Cricetulus griseus I79_018828 – ATP synthase subunit g, mitochondrial

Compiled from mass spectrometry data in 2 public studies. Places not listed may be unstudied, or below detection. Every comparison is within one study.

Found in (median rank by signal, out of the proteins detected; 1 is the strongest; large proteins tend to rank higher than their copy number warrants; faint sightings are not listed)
- CHO-K1GS cells: #2500 of 4700 (1 study)
- CHO-K1 cells: #3200 of 5000 (2 studies, 3100 to 3400)

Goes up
- stationary phase (168 h) vs exponential growth phase (96 h) — non-antibody-producing CHO-K1GS cells grown in shake-flask culture — 1.6-fold (n=4)